## Rattus norvegicus P2X purinoceptor 4 (P2rx4) [P51577]

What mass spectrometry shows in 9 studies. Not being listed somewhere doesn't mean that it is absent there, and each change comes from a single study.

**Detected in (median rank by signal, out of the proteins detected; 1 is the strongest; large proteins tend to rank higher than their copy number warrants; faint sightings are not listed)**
  NR8383 macrophages; no. 380 of 1300 (1 study)
  biotube graft; no. 480 of 1600 (1 study)
  NR8383 cells; no. 840 of 3700 (2 studies, 450 to 1200)
  submandibular gland; no. 1300 of 4700 (1 study)
  bone marrow mesenchymal stromal cells; no. 2600 of 7300 (1 study)
  INS-1E cells; no. 5500 of 10000 (1 study)

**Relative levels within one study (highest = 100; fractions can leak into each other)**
  fractions of INS-1E cells: membranes 100, nucleus 94, whole 44

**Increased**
  hippocampus of 8.5-month-old male rats | NHE6 knockout vs wild type | 1.6-fold (n=7)

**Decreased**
  angiotumoroids of primary rat breast tumor cells co-cultured with adipose-derived microvascular fragments in low-attachment culture vs spheroids of rat adipose-derived microvascular fragments grown in low-attachment culture | angiotumoroid (tumor cells plus microvascular fragments) vs microvascular fragment spheroid | 1.7-fold (n=4)

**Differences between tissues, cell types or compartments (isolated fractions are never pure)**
  Rattus norvegicus INS-1E cells | membrane fraction vs total lysate | 1.8-fold higher (n=3)
  Rattus norvegicus INS-1E cells | nucleus vs total lysate | 1.9-fold higher (n=3)